ALDH7A1 (aldehyde dehydrogenase (NAD(+))), Equus caballus

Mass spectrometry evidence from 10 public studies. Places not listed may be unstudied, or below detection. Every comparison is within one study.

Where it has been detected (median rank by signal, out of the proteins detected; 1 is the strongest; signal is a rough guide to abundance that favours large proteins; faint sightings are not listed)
- yolk sac fluid; no. 46 of 660 (1 study)
- endometrium; no. 150 of 2000 (1 study)
- right ventricle; no. 220 of 4600 (1 study)
- left ventricle; no. 210 of 3600 (2 studies, 200 to 220)
- right atrium; no. 220 of 3900 (2 studies, 210 to 240)
- left atrium; no. 260 of 3100 (3 studies, 240 to 300)
- articular cartilage; no. 310 of 3000 (1 study)
- deep digital flexor tendon; no. 460 of 3900 (1 study)
- superficial digital flexor tendon; no. 500 of 4600 (1 study)
- common digital extensor tendon; no. 480 of 3800 (1 study)
- myofibroblasts; no. 490 of 3200 (1 study)
- synovial fluid; no. 350 of 670 (1 study)
- dental pulp; no. 460 of 880 (1 study)